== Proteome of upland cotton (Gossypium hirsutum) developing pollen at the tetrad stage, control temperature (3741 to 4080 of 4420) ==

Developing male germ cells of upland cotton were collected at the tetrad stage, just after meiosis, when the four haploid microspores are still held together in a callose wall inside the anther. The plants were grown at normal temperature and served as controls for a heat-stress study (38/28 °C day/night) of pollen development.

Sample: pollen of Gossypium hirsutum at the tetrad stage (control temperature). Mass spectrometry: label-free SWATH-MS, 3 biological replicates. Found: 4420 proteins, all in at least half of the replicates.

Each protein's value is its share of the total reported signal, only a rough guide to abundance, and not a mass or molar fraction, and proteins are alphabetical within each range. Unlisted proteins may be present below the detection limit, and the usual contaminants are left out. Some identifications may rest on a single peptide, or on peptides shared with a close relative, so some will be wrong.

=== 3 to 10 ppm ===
- A0A1U8HI05
- A0A1U8IHB1
- A0A1U8IPV1
- A0A1U8J9T6
- A0A1U8JFF5
- A0A1U8JFN8
- A0A1U8JHY6
- A0A1U8JJN3
- A0A1U8JL19
- A0A1U8JPE6
- A0A1U8JPQ9
- A0A1U8K420
- A0A1U8K7A1
- A0A1U8KBS6
- A0A1U8KBU2
- A0A1U8KI52
- A0A1U8KLB2
- A0A1U8KR78
- A0A1U8KSS6
- A0A1U8KUD2
- A0A1U8L1V2
- A0A1U8L1X4
- A0A1U8L5T7
- A0A1U8L6B6
- A0A1U8LBT3
- A0A1U8LGS3
- A0A1U8M5Q2
- A0A1U8M8G5
- A0A1U8M937
- A0A1U8MCN2
- A0A1U8MJH6
- A0A1U8N0W2
- A0A1U8N168
- A0A1U8N3E2
- A0A1U8NHL9
- A0A1U8NKX4
- A0A1U8NPE7
- A0A1U8NPT6
- A0A1U8NQ07
- A0A1U8NTK1
- A0A1U8P1T2
- A0A1U8PGL5
- A0A1U8PLJ3
- A0A1U8PP83
- A0A1U8PU47
- non-specific serine/threonine protein kinase (A0A2U7S8R0)
- Actin depolymerizing factor 7 (ADF7)
- Cytochrome c oxidase subunit 1 (cox1)
- beta-ketoacyl-[acyl-carrier-protein] synthase I (D9J066)
- Aquaporin TIP2-1 (GhTIP2;3)
- Sucrose synthase (I1T4R1)
- LIM domain-containing protein WLIM2b-like (LIM3)
- LIM domain protein a (LIM4)
- Omega-hydroxypalmitate O-feruloyl transferase (LOC107886227)
- Polygalacturonase 1 beta-like protein 3 (LOC107886579)
- 2-methylene-furan-3-one reductase (LOC107886583)
- RNA polymerase II subunit B1 CTD phosphatase RPAP2 homolog (LOC107886784)
- Nicotianamine aminotransferase 1 (LOC107886792)
- Uncharacterized protein (LOC107887214)
- Protein transport protein SEC23 (LOC107887232)
- Probable leucine-rich repeat receptor-like protein kinase At1g35710 (LOC107887362)
- Outer envelope pore protein 24B, chloroplastic isoform X2 (LOC107888160)
- Thaumatin-like protein 1b (LOC107888168)
- Alpha-1,4 glucan phosphorylase (LOC107888550)
- Transcription factor PRE5 (LOC107888622)
- Glyceraldehyde-3-phosphate dehydrogenase (LOC107888701)
- Oxysterol-binding protein-related protein 3A (LOC107889656)
- Protein CANDIDATE G-PROTEIN COUPLED RECEPTOR 7 (LOC107889725)
- DRBM domain-containing protein (LOC107890528)
- hydroxyacylglutathione hydrolase (LOC107890549)
- UTP--glucose-1-phosphate uridylyltransferase (LOC107891001)
- UDP-glucose:glycoprotein glucosyltransferase (LOC107891097)
- Arogenate dehydratase (LOC107891499)
- Acetylornithine aminotransferase, mitochondrial (LOC107891631)
- Plastid-lipid-associated protein, chloroplastic (LOC107891824)
- Acyl-CoA-binding domain-containing protein 4 (LOC107893281)
- Uncharacterized protein LOC107893304 (LOC107893304)
- Histone deacetylase 2 isoform X1 (LOC107893401)
- CHD3-type chromatin-remodeling factor PICKLE isoform X3 (LOC107893464)
- Transmembrane 9 superfamily member (LOC107893468)
- Isocitrate dehydrogenase [NADP] (LOC107893548)
- Small ribosomal subunit protein mS29 (LOC107893660)
- Thioredoxin (LOC107895276)
- asparagine--tRNA ligase (LOC107895466)
- Anther-specific protein LAT52 (LOC107896087)
- Copper transport protein ATX1 (LOC107896296)
- RNA-binding NOB1-like protein (LOC107896482)
- Peroxisomal fatty acid beta-oxidation multifunctional protein MFP2 (LOC107896697)
- Vacuolar-processing enzyme (LOC107897074)
- Unconventional myosin-XVIIIa isoform X2 (LOC107897506)
- PI-PLC X domain-containing protein At5g67130 isoform X1 (LOC107897900)
- Probable pectinesterase/pectinesterase inhibitor 21 isoform X1 (LOC107898134)
- Serine/threonine-protein phosphatase (LOC107898883)
- Peroxidase (LOC107898918)
- Uncharacterized protein (LOC107899184)
- Aspartic proteinase 36 (LOC107900253)
- Endoplasmic reticulum transmembrane protein (LOC107900583)
- Protein transport Sec1a isoform X1 (LOC107900852)
- Eukaryotic translation initiation factor 4C (LOC107900933)
- Beta-galactosidase (LOC107901113)
- ER membrane protein complex subunit 4 (LOC107901650)
- Uncharacterized protein (LOC107903170)
- non-specific serine/threonine protein kinase (LOC107903322)
- Norbelladine synthase (LOC107903554)
- Protein VAC14 homolog (LOC107903622)
- Protein unc-13 homolog (LOC107904796)
- GDSL esterase/lipase At5g03820 (LOC107905335)
- Chlorophyll a-b binding protein, chloroplastic (LOC107905868)
- Inositol-1-monophosphatase (LOC107905996)
- 25.3 kDa vesicle transport protein isoform X1 (LOC107906062)
- Beta-galactosidase (LOC107906099)
- Pleiotropic drug resistance protein 1 (LOC107906466)
- Superoxide dismutase [Cu-Zn] (LOC107906636)
- DNA damage-repair/toleration protein DRT100 (LOC107906719)
- Lipoxygenase (LOC107906745)
- Protein MEMO1 (LOC107906860)
- mitogen-activated protein kinase kinase (LOC107907123)
- Acetate/butyrate--CoA ligase AAE7, peroxisomal (LOC107908127)
- Coatomer subunit alpha (LOC107908814)
- plastoquinol--plastocyanin reductase (LOC107909237)
- mannan endo-1,4-beta-mannosidase (LOC107909288)
- 2-methylene-furan-3-one reductase (LOC107909666)
- protein-disulfide reductase (LOC107909674)
- Protein C2-DOMAIN ABA-RELATED 9 isoform X1 (LOC107909900)
- Cysteine proteinase inhibitor 1 (LOC107910085)
- Novel plant SNARE 13 (LOC107910526)
- H/ACA ribonucleoprotein complex subunit GAR1 (LOC107911281)
- Vesicle transport v-SNARE 13 isoform X1 (LOC107911814)
- alpha-amylase (LOC107911840)
- Cytochrome P450 704C1 (LOC107911924)
- Peroxisomal membrane protein 11C (LOC107911949)
- Actin-depolymerizing factor 10-like (LOC107911974)
- Acyl-coenzyme A oxidase (LOC107912210)
- Splicing factor ESS-2 homolog (LOC107912607)
- non-specific serine/threonine protein kinase (LOC107913513)
- Cysteine protease RD19A (LOC107913542)
- Probable pectinesterase/pectinesterase inhibitor 51 (LOC107913595)
- UDP-glucuronate decarboxylase (LOC107913632)
- Peroxidase (LOC107913636)
- Protein RRP6-like 2 (LOC107913697)
- Epoxide hydrolase A (LOC107913820)
- Mitochondrial phosphate carrier protein 3, mitochondrial (LOC107914011)
- Glyceraldehyde-3-phosphate dehydrogenase (LOC107914182)
- serine C-palmitoyltransferase (LOC107914202)
- Probable methyltransferase PMT24 (LOC107914436)
- glucose-6-phosphate 1-epimerase (LOC107914467)
- Signal peptide peptidase-like 5 isoform X3 (LOC107914678)
- Probable alpha,alpha-trehalose-phosphate synthase [UDP-forming] 11 (LOC107915056)
- Alpha-galactosidase (LOC107915254)
- Calvin cycle protein CP12-3, chloroplastic (LOC107915278)
- glutamate--tRNA ligase (LOC107915745)
- TPR repeat-containing thioredoxin TTL1 (LOC107915830)
- Cysteine-rich repeat secretory protein 38 (LOC107916369)
- Serine-rich adhesin for platelets isoform X1 (LOC107916604)
- Uncharacterized protein (LOC107916855)
- Polcalcin Ole e 3-like (LOC107917632)
- 40S ribosomal protein S8 (LOC107917832)
- Probable 2,3-bisphosphoglycerate-independent phosphoglycerate mutase (LOC107917889)
- peptidylprolyl isomerase (LOC107918070)
- 60S ribosomal protein L4 (LOC107918079)
- Pre-mRNA-processing protein 40C isoform X2 (LOC107918211)
- LOW QUALITY PROTEIN: SNF1-related protein kinase regulatory subunit gamma-1-like (LOC107918475)
- Uclacyanin-3 (LOC107919902)
- ATP-dependent zinc metalloprotease FTSH 12, chloroplastic isoform X1 (LOC107919911)
- Zeta-carotene desaturase (LOC107920020)
- V-type proton ATPase subunit a (LOC107920034)
- Methyltransferase (LOC107920226)
- WD40 repeat-containing protein SMU1 (LOC107920255)
- ATP-dependent Clp protease ATP-binding subunit CLPT2, chloroplastic (LOC107920262)
- non-specific serine/threonine protein kinase (LOC107920401)
- TraB domain-containing protein (LOC107920765)
- Golgi apparatus membrane protein TVP15 (LOC107920792)
- non-reducing end alpha-L-arabinofuranosidase (LOC107921975)
- non-reducing end alpha-L-arabinofuranosidase (LOC107922178)
- PsbP domain-containing protein 3, chloroplastic (LOC107922286)
- Probable 26S proteasome non-ATPase regulatory subunit 3 (LOC107922352)
- Monothiol glutaredoxin-S14, chloroplastic (LOC107922927)
- Photosystem I reaction center subunit IV B, chloroplastic (LOC107923076)
- GDSL esterase/lipase At4g01130 (LOC107923128)
- Late embryogenesis abundant protein 3 (LOC107923656)
- mitogen-activated protein kinase (LOC107923818)
- Plant/T7A14-6 protein (LOC107923977)
- Eukaryotic peptide chain release factor GTP-binding subunit ERF3A isoform X1 (LOC107924445)
- CTP synthase (LOC107924592)
- Photosystem I assembly factor PSA3, chloroplastic (LOC107924820)
- Vacuolar protein sorting-associated protein 54, chloroplastic (LOC107925085)
- Tunicamycin induced 1 (LOC107925449)
- ubiquitinyl hydrolase 1 (LOC107925641)
- Serine/threonine-protein phosphatase (LOC107925655)
- Non-specific lipid transfer protein GPI-anchored 6 (LOC107925926)
- V-type proton ATPase subunit S1/VOA1 transmembrane domain-containing protein (LOC107926228)
- Glucosidase 2 subunit beta (LOC107926288)
- GPI-anchor transamidase isoform X2 (LOC107926738)
- AT-hook motif nuclear-localized protein (LOC107926760)
- Cytochrome c oxidase subunit 5C (LOC107926847)
- Golgi apparatus membrane protein TVP23 (LOC107926880)
- SWR1-complex protein 4 isoform X2 (LOC107926886)
- Nodal modulator 1 (LOC107926887)
- Probable polygalacturonase (LOC107927123)
- phosphoglycerate mutase (2,3-diphosphoglycerate-independent) (LOC107927473)
- Transferase At1g60990, chloroplastic (LOC107927812)
- 5'-methylthioadenosine/S-adenosylhomocysteine nucleosidase (LOC107927941)
- Alkaline/neutral invertase (LOC107927959)
- Uncharacterized protein (LOC107927979)
- LOW QUALITY PROTEIN: alcohol dehydrogenase-like 6 (LOC107928354)
- Protein CYPRO4 (LOC107928893)
- Vesicle-associated protein 2-1 isoform X3 (LOC107929330)
- Splicing factor 3B subunit 1-like (LOC107929397)
- Conserved oligomeric Golgi complex subunit 6 (LOC107929448)
- Outer envelope pore protein 37, chloroplastic (LOC107929497)
- CLP protease regulatory subunit CLPX1, mitochondrial isoform X5 (LOC107929544)
- START domain-containing protein (LOC107930239)
- 60S ribosomal protein L12-3 (LOC107930650)
- Beta-galactosidase (LOC107930855)
- Glutamate decarboxylase (LOC107931028)
- Amine oxidase (LOC107931297)
- Acetyl-coenzyme A synthetase (LOC107931605)
- Heparanase-like protein 2 (LOC107931769)
- LOW QUALITY PROTEIN: oligouridylate-binding protein 1 (LOC107932241)
- Serine/threonine-protein phosphatase 2A 65 kDa regulatory subunit A beta isoform-like (LOC107932396)
- Photosystem II repair protein PSB27-H1, chloroplastic (LOC107932612)
- Golgin candidate 1 isoform X2 (LOC107932879)
- Autophagy-related protein 101 (LOC107933140)
- Chaperone protein dnaJ 49 (LOC107933244)
- DNA-binding protein S1FA (LOC107933744)
- Protein transport protein sec16 (LOC107934089)
- Stemmadenine O-acetyltransferase (LOC107934546)
- O-acyltransferase WSD1 (LOC107935028)
- Beta-glucosidase 46 isoform X1 (LOC107935376)
- Alpha-1,4 glucan phosphorylase (LOC107935941)
- DUF642 domain-containing protein (LOC107937391)
- Protein STRICTOSIDINE SYNTHASE-LIKE 5 (LOC107937805)
- Phosphoinositide phosphatase SAC7 (LOC107937826)
- Protein CREG2 (LOC107938830)
- TBCC domain-containing protein 1 (LOC107938838)
- Importin subunit alpha (LOC107939037)
- Triose phosphate/phosphate translocator, non-green plastid, chloroplastic isoform X2 (LOC107939311)
- GDSL esterase/lipase At5g62930 isoform X2 (LOC107939312)
- Glycine-rich domain-containing protein 1 isoform X1 (LOC107939573)
- ISWI chromatin-remodeling complex ATPase CHR11 (LOC107939655)
- Lachrymatory-factor synthase (LOC107940144)
- Dynamin-related protein 4A (LOC107940373)
- Ribonuclease 1 (LOC107940649)
- starch synthase (LOC107940767)
- Monosaccharide-sensing protein 2 (LOC107940825)
- D-glycerate 3-kinase, chloroplastic (LOC107940949)
- glycerophosphodiester phosphodiesterase (LOC107941453)
- Glucose-1-phosphate adenylyltransferase (LOC107942434)
- UDP-glucose:glycoprotein glucosyltransferase (LOC107942784)
- Outer envelope pore protein 16-2, chloroplastic isoform X2 (LOC107943364)
- DUF642 domain-containing protein (LOC107943419)
- Nuclear pore complex protein NUP155 (LOC107943466)
- Methyltransferase (LOC107943589)
- 60S acidic ribosomal protein P0 (LOC107943968)
- Aldehyde dehydrogenase (LOC107943995)
- fructokinase (LOC107944055)
- Cullin-4 (LOC107944078)
- Calcineurin B-like protein (LOC107944618)
- Ras-related protein RABA2a (LOC107945198)
- ABC-type xenobiotic transporter (LOC107945213)
- Glycine cleavage system H protein (LOC107945219)
- Uncharacterized protein isoform X1 (LOC107945230)
- SUPPRESSOR OF ABI3-5 isoform X4 (LOC107945247)
- Uncharacterized protein isoform X1 (LOC107945465)
- Fructose-bisphosphate aldolase (LOC107945811)
- Cytochrome b5 (LOC107945902)
- Zeta-carotene desaturase (LOC107945977)
- SWIM-type domain-containing protein (LOC107946090)
- Sigma intracellular receptor 2 (LOC107946332)
- 2-alkenal reductase (NADP(+)-dependent) isoform X2 (LOC107946478)
- Ribonuclease (LOC107946630)
- Light-harvesting complex-like protein 3 isotype 2, chloroplastic (LOC107946697)
- ATP synthase subunit delta', mitochondrial (LOC107946711)
- S-norcoclaurine synthase 1 (LOC107946728)
- RING-type E3 ubiquitin transferase (LOC107946848)
- Vacuolar protein sorting-associated protein 26A (LOC107947203)
- Arabinosyltransferase XEG113 (LOC107947359)
- EG45-like domain containing protein 1 (LOC107947504)
- phosphoribosylformylglycinamidine synthase (LOC107948329)
- AP-1 complex subunit gamma (LOC107948540)
- Gamma-tubulin complex component 3 (LOC107948575)
- Uncharacterized protein (LOC107948709)
- NADPH-dependent aldo-keto reductase, chloroplastic (LOC107948915)
- Ferredoxin (LOC107949032)
- Chaperone protein dnaJ 10 isoform X1 (LOC107949098)
- Uncharacterized isomerase BH0283 (LOC107949172)
- Beta-xylosidase/alpha-L-arabinofuranosidase 2 (LOC107949186)
- Protein CHAPERONE-LIKE PROTEIN OF POR1, chloroplastic (LOC107949750)
- Pectinesterase (LOC107949894)
- Cytochrome b5 (LOC107950355)
- Norbelladine synthase (LOC107950543)
- LOW QUALITY PROTEIN: protein EXPORTIN 1A (LOC107950566)
- Intracellular protein transport protein USO1-like (LOC107950659)
- Protein ROOT HAIR DEFECTIVE 3 homolog (LOC107950662)
- ATP synthase subunit g, mitochondrial-like (LOC107950672)
- Late embryogenesis abundant protein LEA-2 subgroup domain-containing protein (LOC107951356)
- Syntaxin-81 (LOC107951555)
- HIV Tat-specific factor 1 homolog isoform X3 (LOC107951796)
- Mitochondrial ATP synthase subunit G protein (LOC107951934)
- Mitochondrial import receptor subunit TOM9-2 (LOC107952725)
- Chlorophyll a-b binding protein, chloroplastic (LOC107953509)
- Monocopper oxidase-like protein SKS1 (LOC107953643)
- 40S ribosomal protein S20-2 (LOC107953666)
- Ras-related protein RABB1c-like (LOC107954732)
- Uncharacterized protein isoform X1 (LOC107955246)
- Cytochrome b561 and DOMON domain-containing protein (LOC107955387)
- Fimbrin-5 isoform X1 (LOC107955733)
- Clathrin heavy chain (LOC107957301)
- Quinone oxidoreductase-like protein 2 homolog (LOC107957459)
- protein-serine/threonine phosphatase (LOC107958110)
- Tubulin beta chain (LOC107958226)
- Plasma membrane ATPase (LOC107958445)
- aldehyde dehydrogenase (NAD(+)) (LOC107958575)
- Uncharacterized protein At2g34160 (LOC107958686)
- Pectinesterase inhibitor 3 (LOC107958831)
- UBP1-associated protein 2B-like (LOC107959043)
- Structural maintenance of chromosomes protein (LOC107959237)
- E3 ubiquitin-protein ligase RNF170 (LOC107959523)
- IST1 homolog (LOC107959555)
- Uncharacterized protein isoform X2 (LOC107959573)
- Agglutinin domain-containing protein (LOC107960610)
- Peroxisomal and mitochondrial division factor 1 (LOC107960930)
- 40S ribosomal protein S8 (LOC107961423)
- Non-specific lipid-transfer protein 13 (LOC107961512)
- (S)-2-hydroxy-acid oxidase (LOC107961836)
- Coiled-coil domain-containing protein SCD2 isoform X1 (LOC107961862)
- F-actin-capping protein subunit alpha (LOC107961912)
- N6-mAMP deaminase isoform X1 (LOC107961981)
- Guanylate-binding protein 1 (LOC107962253)
- sarcosine oxidasee (formaldehyde-forming) (LOC107962338)
- Methyl-CpG-binding domain-containing protein 11 (LOC107962605)
- Methyltransferase FkbM domain-containing protein (LOC107962618)
- Tubulin-specific chaperone A (LOC107963369)
- Tubulin beta chain (LOC107963773)
- Mitogen-activated protein kinase (LOC107963804)
- Ferredoxin--nitrite reductase, chloroplastic (NiR)
- non-specific serine/threonine protein kinase (PK1)
- Photosystem II protein D1 (psbA)
- G.hirsutum (cotton) storage protein (late embryogenesis abundant) (Q39797)
- alanine--glyoxylate transaminase (SGAT)